**LOC106583443, Inter-alpha-trypsin inhibitor heavy chain H3-like isoform X1 in Salmo salar**

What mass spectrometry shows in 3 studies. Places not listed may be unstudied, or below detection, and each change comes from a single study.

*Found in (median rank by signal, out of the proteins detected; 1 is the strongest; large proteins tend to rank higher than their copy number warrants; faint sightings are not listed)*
- blood plasma	no. 34 of 370 (1 study)
- blood serum	no. 71 of 440 (1 study)
- pituitary gland	no. 1900 of 9400 (1 study)
- telencephalon	no. 2100 of 9700 (1 study)
- medulla oblongata	no. 2900 of 9100 (1 study)
- cerebellum	no. 3000 of 9300 (1 study)
- optic tectum	no. 3100 of 9400 (1 study)